== Oryza sativa RPL18A Large ribosomal subunit protein eL20 ==

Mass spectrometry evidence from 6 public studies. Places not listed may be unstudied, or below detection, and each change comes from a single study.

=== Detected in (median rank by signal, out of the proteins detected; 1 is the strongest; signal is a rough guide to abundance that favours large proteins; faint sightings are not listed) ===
cultured cells | #130 of 1900 (1 study)
shoot (Oryza sativa with Rhizoctonia solani) | #250 of 4300 (1 study)
shoot | #260 of 4300 (1 study)
seed | #590 of 6000 (1 study)
leaf | #1400 of 7500 (3 studies, 570 to 4000)
seedling | #1700 of 4200 (1 study)

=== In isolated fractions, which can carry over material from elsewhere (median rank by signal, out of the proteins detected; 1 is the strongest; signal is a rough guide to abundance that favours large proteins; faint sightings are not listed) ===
shoot, extracellular vesicles | #180 of 3900 (1 study)
shoot, extracellular vesicles (Oryza sativa with Rhizoctonia solani) | #190 of 3300 (1 study)

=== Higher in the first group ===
150 mM NaCl (12 h) vs untreated — leaves of two-week-old hydroponically grown rice plants — 1.6-fold (n=3)

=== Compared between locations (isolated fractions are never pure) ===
seed vs leaf — Oryza sativa — 3.3-fold higher (n=3)